**Bos taurus SLC2A1 (Solute carrier family 2, facilitated glucose transporter member 1)**

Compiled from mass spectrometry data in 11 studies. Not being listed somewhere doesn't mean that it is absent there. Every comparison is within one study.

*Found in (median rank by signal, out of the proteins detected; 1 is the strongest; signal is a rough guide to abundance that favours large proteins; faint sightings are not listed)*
  myoblasts; rank 860 of 4800 (1 study)
  granulosa cells; rank 870 of 4100 (1 study)
  cerebral cortex; rank 650 of 1200 (1 study)
  blastocyst; rank 970 of 2200 (2 studies, 760 to 1200)
  arcuate nucleus; rank 2600 of 4300 (1 study)

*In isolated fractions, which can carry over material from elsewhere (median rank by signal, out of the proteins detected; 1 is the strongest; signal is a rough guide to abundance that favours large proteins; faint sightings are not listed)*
  rod outer segments, membranes; rank 12 of 2900 (1 study)
  blood serum, filter-retained particles; rank 64 of 1100 (1 study)
  retinal rod outer segment discs, membranes; rank 49 of 380 (1 study)
  vitreous humor, extracellular vesicles; rank 170 of 970 (1 study)

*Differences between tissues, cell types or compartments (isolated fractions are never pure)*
  insoluble fraction of lens cortex fiber cells from bovine lenses | outer cortex region 1 vs outer cortex region 2 | 2.2-fold higher (n=4)